## OSR2 (Protein odd-skipped-related 2) in Homo sapiens

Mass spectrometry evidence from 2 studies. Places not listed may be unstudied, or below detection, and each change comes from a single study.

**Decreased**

human induced pluripotent stem cells 201B7 vs human dermal fibroblasts HDF1388 in culture | iPSC 201B7 vs parental dermal fibroblasts | quantified only in Fibroblasts (n=3)

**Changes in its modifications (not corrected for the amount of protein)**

S140 phosphorylation (Q8N2R0): human BT-474 cells | 10% serum (10 min) vs untreated | 18x higher (n=4)
S140 phosphorylation (Q8N2R0): human cardiac myocytes (HCM) in culture | 10% serum (10 min) vs untreated | 3.5x higher (n=4)